# Mus musculus Vacuolar protein sorting-associated protein 52 homolog (Vps52)

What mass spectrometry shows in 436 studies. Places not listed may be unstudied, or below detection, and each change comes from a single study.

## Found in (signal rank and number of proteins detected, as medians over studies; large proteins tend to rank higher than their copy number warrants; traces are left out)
* marginal zone B cells; no. 500 of 4900 (1 study)
* splenic marginal zone B cells; no. 500 of 4900 (1 study)
* bone marrow neutrophils; no. 620 of 3800 (2 studies, 600 to 640)
* circle of Willis; no. 630 of 4000 (1 study)
* Hepa 1-6 cells; no. 970 of 7800 (1 study)
* γδT17 cells; no. 930 of 6100 (1 study)
* bone marrow monocytes; no. 770 of 4100 (1 study)
* dentate gyrus; no. 740 of 3800 (2 studies, 310 to 1200)
* BV-2 cells; no. 1000 of 6000 (3 studies, 980 to 2100)
* thoracic aorta; no. 1300 of 7900 (1 study)
* thalamus; no. 1400 of 8800 (1 study)
* aorta; no. 1100 of 4800 (1 study)
* cultured microglia; no. 1300 of 7000 (1 study)
* frontal cortex; no. 1200 of 5400 (2 studies, 570 to 1800)
* mini-oocytes; no. 1200 of 6000 (1 study)
* naive CD4+ T cells; no. 1100 of 4200 (2 studies, 730 to 1400)
* spinal cord macrophages; no. 1500 of 8400 (1 study)
* glomerular endothelial cells; no. 1100 of 4000 (1 study)
* preosteoclasts; no. 1400 of 5600 (1 study)
* embryonic cerebral cortex; no. 1500 of 6200 (2 studies)
* blood myeloid cells; no. 1500 of 6000 (1 study)
* cortical neurons; no. 1400 of 5200 (8 studies, middle half 1100 to 1800)
* peritoneal macrophages; no. 1600 of 6800 (1 study)
* Paneth cells; no. 1300 of 4600 (1 study)
* bone marrow-derived dendritic cells (Mus musculus with Murine coronavirus); no. 1000 of 2600 (1 study)
* Paneth cells (Mus musculus with Salmonella enterica); no. 1400 of 4600 (1 study)
* forebrain; no. 1800 of 7600 (1 study)
* nucleus accumbens; no. 1200 of 3400 (2 studies, 980 to 1400)
* distal colon; no. 1600 of 6000 (1 study)
* alveolar macrophages; no. 1300 of 4000 (1 study)
* peripheral nerve; no. 1100 of 2900 (1 study)
* glomeruli; no. 2100 of 9700 (1 study)
* Pfa1 embryonic fibroblasts; no. 930 of 1900 (1 study)
* glomerulus; no. 1700 of 6100 (3 studies, 1600 to 4000)
* proximal colon; no. 1700 of 5900 (1 study)
* T cells; no. 1700 of 6100 (3 studies, 1300 to 4700)
* ileum; no. 1700 of 6100 (1 study)
* mesangial cells; no. 1300 of 3500 (1 study)
* naive CD8+ T cells; no. 1500 of 4700 (2 studies, 810 to 2300)
* hippocampal neurons; no. 1900 of 7300 (2 studies, 1800 to 2000)
* striatum; no. 1700 of 5700 (7 studies, 1500 to 2500)
* cytotoxic T cells; no. 1800 of 6600 (5 studies, 1400 to 3700)
* cecum; no. 1500 of 4200 (1 study)
* hippocampal CA pyramidal cell layer; no. 1400 of 3800 (1 study)
* spermatocytes; no. 2000 of 7000 (1 study)
* immortalized bone marrow-derived macrophages; no. 1700 of 4800 (4 studies, 1200 to 3100)
* midbrain; no. 1700 of 5100 (1 study)
* cortical neurons (Mus musculus with West Nile virus); no. 1700 of 4800 (1 study)
* forebrain excitatory neurons; no. 1700 of 4700 (1 study)
* B cells; no. 2100 of 6800 (2 studies, 1600 to 2500)
* activated B cells; no. 2200 of 7800 (2 studies, 1100 to 3300)
* neural retina; no. 2000 of 6200 (2 studies, 1500 to 2400)
* brain; no. 1900 of 5700 (36 studies, middle half 1600 to 2200)
* cortex; no. 1900 of 5400 (2 studies, 1800 to 1900)
* primary neurons; no. 2500 of 9200 (1 study)
* jejunum; no. 2300 of 7600 (2 studies, 1800 to 2800)
* bone marrow-derived dendritic cells; no. 1400 of 2900 (2 studies, 1000 to 1700)
* hippocampus; no. 1700 of 4400 (38 studies, middle half 1500 to 2000)
* prefrontal cortex; no. 2000 of 5600 (4 studies, 1100 to 2000)
* olfactory bulb; no. 1900 of 5200 (2 studies, 1800 to 2000)
* LM3 cells; no. 2000 of 5800 (1 study)
* B16-F10 cells; no. 2200 of 7400 (1 study)
* dentate gyrus granule cell layer; no. 1600 of 3700 (1 study)
* bone marrow-derived macrophages (Mus musculus with Mycobacterium avium); no. 1200 of 2100 (1 study)
* B16 cells; no. 2000 of 5600 (1 study)
* AML cells; no. 2000 of 5600 (1 study)
* cerebral cortex; no. 2000 of 5600 (12 studies, middle half 1500 to 2200)
* hippocampal graft (Homo sapiens with Mus musculus); no. 2300 of 7600 (1 study)
* NSC-34 cells; no. 2100 of 6300 (1 study)
* corpus callosum; no. 2000 of 5100 (2 studies, 1400 to 2500)
* full-grown oocytes; no. 1700 of 3800 (2 studies, 1300 to 2100)
* N9 microglia; no. 2200 of 6300 (1 study)
* immortalized macrophages; no. 2000 of 4900 (1 study)
* fibroblasts; no. 2500 of 7900 (1 study)
* Neuro-2a cells; no. 2400 of 7200 (2 studies, 1900 to 3000)
* podocytes; no. 2100 of 5500 (2 studies, 870 to 3400)
* bone marrow-derived macrophages; no. 2200 of 6100 (9 studies, middle half 2000 to 2500)
* Ba/F3 cells; no. 2100 of 5300 (2 studies, 1400 to 2800)
* spleen B cells; no. 2200 of 5900 (2 studies, 960 to 3500)
* pancreas; no. 2500 of 7400 (2 studies)
* MH22a cells; no. 2300 of 6300 (1 study)
* kidney glomerulus; no. 2800 of 8800 (1 study)
* peritoneal exudate cells; no. 2000 of 4700 (1 study)
* hypothalamus; no. 2300 of 6200 (6 studies, 1300 to 4000)
* NCU10K cells; no. 1800 of 3600 (1 study)
* activated CD4+ T cells; no. 2000 of 4600 (2 studies, 1900 to 2100)
* lung tumor; no. 2100 of 5000 (2 studies, 1700 to 2600)
* cultured hippocampal neurons; no. 2000 of 4400 (1 study)
* motor cortex; no. 1400 of 2100 (1 study)
* leukemia stem cells; no. 2400 of 6100 (2 studies, 280 to 4500)
* cortical astrocytes; no. 2500 of 6500 (1 study)
* cerebellum; no. 2500 of 6600 (5 studies, 2200 to 3000)
* heart left ventricle; no. 2200 of 5000 (3 studies, 1200 to 2600)
* Hoxb8-derived macrophages; no. 2200 of 5100 (2 studies, 1700 to 2800)
* iKras PDAC cells; no. 2300 of 5100 (1 study)
* blastocyst; no. 2300 of 5200 (2 studies, 1600 to 3000)
* round spermatids; no. 2700 of 7000 (1 study)
* dorsal root ganglion; no. 2800 of 7900 (3 studies, 2500 to 3200)
* granulosa cells; no. 1800 of 3200 (1 study)
* pancreatic islets; no. 2700 of 7200 (4 studies, 2400 to 3200)
* medial prefrontal cortex; no. 1600 of 2400 (1 study)
* skin fibroblasts; no. 2400 of 5400 (1 study)
* cortico-hippocampal neurons; no. 2000 of 3800 (1 study)
* late 2-cell embryo; no. 2400 of 5200 (2 studies, 2400 to 2500)
* IMG microglial cells; no. 3000 of 7700 (2 studies, 2900 to 3000)
* hematopoietic progenitor cells; no. 2800 of 6600 (1 study)
* MutuDC cells; no. 2800 of 6400 (1 study)
* microglia; no. 2700 of 6100 (8 studies, middle half 1900 to 3100)
* colon; no. 3200 of 8200 (4 studies, 2900 to 4200)
* back skin; no. 2100 of 3600 (1 study)
* lung neutrophils; no. 2200 of 4000 (2 studies, 2000 to 2400)
* late 1-cell embryo; no. 2600 of 5200 (2 studies, 2400 to 2700)
* sciatic nerve; no. 2900 of 6700 (4 studies, 1100 to 3700)
* MII oocytes; no. 2600 of 5200 (2 studies, 2400 to 2700)
* retina; no. 2800 of 6100 (5 studies, 1700 to 3200)
* testis; no. 3000 of 7200 (5 studies, 920 to 4400)
* bEnd.3 cells; no. 2600 of 5300 (2 studies)
* macrophages; no. 2700 of 5500 (2 studies, 2200 to 3200)
* embryonic fibroblasts; no. 3000 of 6800 (14 studies, middle half 2400 to 3600)
* spinal cord; no. 2600 of 5300 (2 studies, 1900 to 3400)
* gastric epithelial cells; no. 2400 of 4400 (1 study)
* CD4+ T cells; no. 3200 of 7100 (6 studies, 1600 to 3900)
* cardiac outflow tract; no. 3000 of 6200 (1 study)
* visceral adipose tissue; no. 3500 of 8700 (1 study)
* liver endothelial cells; no. 2400 of 4100 (1 study)
* subcutaneous adipose tissue; no. 3500 of 8700 (1 study)
* colon (Mus musculus with Citrobacter rodentium); no. 2600 of 4700 (1 study)
* NIH-3T3 cells; no. 2800 of 5300 (6 studies, 1900 to 3400)
* intestinal epithelial cells; no. 3300 of 7300 (1 study)
* mixed forebrain culture; no. 2200 of 3300 (1 study)
* Th17 cells; no. 3000 of 6000 (1 study)
* soleus muscle; no. 2700 of 4800 (1 study)
* lung; no. 3200 of 6600 (10 studies, middle half 2600 to 3500)
* spermatogonia; no. 3000 of 5900 (2 studies, 2800 to 3200)
* spinal cord stem cell cultures; no. 2700 of 4900 (1 study)
* embryo; no. 2900 of 5400 (2 studies, 2800 to 3000)
* paw skin; no. 3300 of 6900 (2 studies, 3100 to 3400)
* C2C12 cells; no. 3100 of 6100 (2 studies, 2600 to 3600)
* AML12 cells; no. 3000 of 5600 (2 studies, 2600 to 3400)
* liver sinusoidal endothelial cells; no. 3200 of 6500 (1 study)
* Th2 cells; no. 3400 of 7200 (2 studies, 2900 to 3800)
* gastruloids; no. 3000 of 5500 (1 study)
* thymus; no. 3100 of 5800 (2 studies, 2300 to 3800)
* tenocytes; no. 3200 of 6200 (1 study)
* gonadal white adipocytes; no. 3500 of 7600 (1 study)
* pericytes; no. 2900 of 5000 (1 study)
* RAW264.7 cells; no. 3000 of 5300 (3 studies, 2300 to 3200)
* somites; no. 3500 of 7500 (1 study)
* osteoclasts; no. 2400 of 3400 (1 study)
* lung adenocarcinoma cells; no. 3000 of 5500 (1 study)
* liver; no. 3200 of 6100 (34 studies, middle half 2200 to 4000)
* peritoneal mast cells; no. 2800 of 4700 (1 study)
* submandibular gland; no. 2500 of 3600 (1 study)
* brown adipose tissue; no. 3200 of 6100 (3 studies, 2900 to 4000)
* cardiomyocytes; no. 3100 of 5800 (2 studies, 3100 to 3200)
* stomach; no. 3700 of 7700 (3 studies, 340 to 4300)
* epididymal white adipose tissue; no. 3300 of 6200 (3 studies, 1400 to 3400)
* CD8+ T cells; no. 3500 of 6700 (11 studies, middle half 2700 to 4200)
* posterior presomitic mesoderm; no. 3600 of 7400 (1 study)
* muscle stem cells; no. 3500 of 6900 (1 study)
* lymph node T cells; no. 3500 of 7000 (1 study)
* neocortex; no. 3000 of 5100 (1 study)
* colon epithelial cells; no. 3200 of 5800 (4 studies, 2600 to 3800)
* fetal liver HSPCs; no. 2600 of 3800 (1 study)
* anterior presomitic mesoderm; no. 3700 of 7500 (1 study)
* CLU177 cells; no. 2800 of 4100 (1 study)
* cortical cultures (Mus musculus with Human alphaherpesvirus 1); no. 2700 of 4100 (1 study)
* kidney; no. 3300 of 6000 (15 studies, middle half 2300 to 3600)
* oocytes; no. 2700 of 3900 (3 studies, 1400 to 2900)
* head; no. 3300 of 5800 (1 study)
* BMA3.1A7 cells; no. 3200 of 5500 (1 study)
* astrocytes; no. 3600 of 6800 (2 studies, 3000 to 4200)
* embryonic stem cells; no. 3200 of 5500 (14 studies, middle half 3000 to 3500)
* bone marrow; no. 3800 of 7600 (2 studies, 3400 to 4300)
* spleen; no. 3900 of 7800 (8 studies, middle half 3200 to 4300)
* lung fibroblasts; no. 3800 of 7100 (1 study)
* gonadal adipose tissue; no. 3600 of 6400 (1 study)
* subcutaneous white adipose tissue; no. 3500 of 6100 (3 studies, 3300 to 3800)
* large intestine; no. 3800 of 7300 (1 study)
* kidney medullary cells; no. 2900 of 4200 (1 study)
* cancer-associated fibroblasts; no. 3400 of 5500 (1 study)
* splenic red pulp macrophages; no. 3600 of 6400 (1 study)
* embryo head; no. 3900 of 7400 (1 study)
* kidney tubules; no. 3600 of 6100 (2 studies, 3400 to 3800)
* colon epithelium (Mus musculus with Citrobacter rodentium); no. 3700 of 6300 (1 study)
* blood progenitor cells; no. 4200 of 8300 (1 study)
* liver-recruited macrophages; no. 3200 of 4600 (1 study)
* J774A.1 cells; no. 3600 of 5900 (1 study)
* CGR8 cells; no. 3700 of 6000 (1 study)
* pancreatic cancer organoids; no. 3400 of 5100 (1 study)
* brain endothelial cells; no. 3800 of 6400 (2 studies, 3800 to 3900)
* mIMCD-3 cells; no. 3400 of 5100 (2 studies, 3300 to 3600)
* small cell lung cancer cells; no. 3800 of 5700 (1 study)
* pancreatic cancer cells; no. 4200 of 7100 (1 study)
* hepatoma cells; no. 4700 of 8600 (1 study)
* heart; no. 4100 of 6500 (3 studies, 3000 to 4500)
* diaphragm; no. 4100 of 6100 (1 study)
* ovary; no. 4300 of 6900 (2 studies, 3700 to 5000)
* MIN6 cells; no. 4800 of 8300 (1 study)
* adipose tissue; no. 4300 of 6500 (1 study)
* pluripotent stem cells; no. 4500 of 7000 (1 study)

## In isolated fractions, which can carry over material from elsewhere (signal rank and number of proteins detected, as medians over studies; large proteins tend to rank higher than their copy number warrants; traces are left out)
* bone marrow, cytoplasm; no. 540 of 7300 (1 study)
* inferior colliculus, synaptosome-enriched P2 fraction; no. 1100 of 4700 (1 study)
* cerebral cortex, synaptoneurosomes; no. 1700 of 8600 (1 study)
* bone marrow, membranes; no. 1700 of 8500 (1 study)
* cortical neuron neurites, neurites; no. 1300 of 4500 (1 study)
* brain microvessels, microvascular fragments; no. 1900 of 9100 (1 study)
* heart left ventricle, soluble fraction; no. 1500 of 5500 (1 study)
* brain, membranes; no. 1300 of 4600 (1 study)
* striatum, synaptosomes; no. 1800 of 7800 (1 study)
* cerebral cortex, synaptosomes; no. 1600 of 6400 (2 studies, 1000 to 2200)
* hippocampus, synaptosomes; no. 1500 of 5000 (3 studies, 1000 to 2300)
* cortical neuron soma, soma; no. 1700 of 5800 (1 study)
* hippocampus, cytosol; no. 2000 of 7800 (1 study)
* cerebral cortex, cytosol; no. 2200 of 8200 (1 study)

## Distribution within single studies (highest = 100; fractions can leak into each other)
* brain 100, kidney 54, liver 51
* brain 100, lung 65, spleen 58, bone marrow 52, down to liver 27
* dorsal spinal cord 100, dorsal root ganglion 38, sciatic nerve 33, paw skin 26

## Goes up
* Elp3 knockout vs control, both with 50 nM rapamycin [mouse EPP2 pancreatic cancer cells with doxycycline-induced Cas9]: 1.5x (n=5)
* differentiated enterocyte-like state (Wnt inhibition with IWP-2) vs crypt-like state (Wnt stimulation with CHIR99021) [mini-gut organoids grown from mouse Lgr5+ intestinal stem cells in Matrigel]: 2.2x (n=3)
* differentiated (Wnt inhibition, IWP-2) vs crypt-like (Wnt stimulation, CHIR99021) [mini-gut organoids grown in Matrigel from mouse Lgr5+ intestinal stem cells]: 2.1x (n=3)

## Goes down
* sorafenib vs DMSO [C2C12 mouse myotubes]: 1.9x (n=3)
* wild-type C. rodentium-attached cells (6 dpi) vs uninfected [EpCAM+ colonic epithelial cells sorted from distal colon of C57BL/6 mice]: 1.6x (n=3)
* CRM12 C. rodentium-attached cells (6 dpi) vs uninfected [EpCAM+ colonic epithelial cells sorted from distal colon of C57BL/6 mice]: 1.8x (n=3)
* 48 h of epiblast-like cell induction vs untreated [mouse embryonic stem cells (E14TG2a) differentiated towards epiblast-like cells]: 1.5x (n=4)
* transfected Kdo2-lipid A (1 ng/mL, 24 h) vs untreated [immortalized bone-marrow-derived macrophages from mice]: 1.5x (n=3)
* Pam3CSK4 priming then transfected Kdo2-lipid A vs untreated [immortalized bone-marrow-derived macrophages from mice]: 1.7x (n=3)
* Pam3CSK4 priming then transfected lipid IVa vs untreated [immortalized bone-marrow-derived macrophages from mice]: 1.6x (n=3)
* day 21 vs day 7 of osteogenic differentiation [matrix vesicles isolated from extracellular matrix of MC3T3-E1 mouse osteoblast cultures]: 1.7x (n=3)
* osmotic stress (sucrose 450 mosm/L, 24 h) vs control medium, both mock transfected [mouse embryonic fibroblast (MEF) cells]: 1.6x (n=5)

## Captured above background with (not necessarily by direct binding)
* Myc-BirA*-TRIM9 deltaRING pull-down vs Myc-BirA* alone [streptavidin pull-downs of biotinylated proteins from cultured mouse embryonic cortical neurons]: 3.1x (n=2)
* Myc-BirA*-TRIM67 deltaRING pull-down vs Myc-BirA* alone [streptavidin pull-downs of biotinylated proteins from cultured mouse embryonic cortical neurons]: 3.4x (n=2)

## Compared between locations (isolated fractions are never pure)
* brain capillary fraction vs whole brain lysate [Mus musculus]: 1.8x lower (n=4)
* isolated brain endothelial cells vs full brain tissue [Mus musculus]: 3.8x lower (n=4)
* dorsal spinal cord vs dorsal root ganglia [Mus musculus]: 2.6x higher (n=6)
* kidney vs brain [Mus musculus]: 1.9x lower (n=2)
* liver vs brain [Mus musculus]: 2x lower (n=2)
* liver vs brain [Mus musculus]: 1.3x lower (n=2)
* nucleus vs whole cell input [mouse neural stem cells]: 1.8x lower (n=4)
* nucleus vs cytosol [mouse neural stem cells]: 1.7x lower (n=4)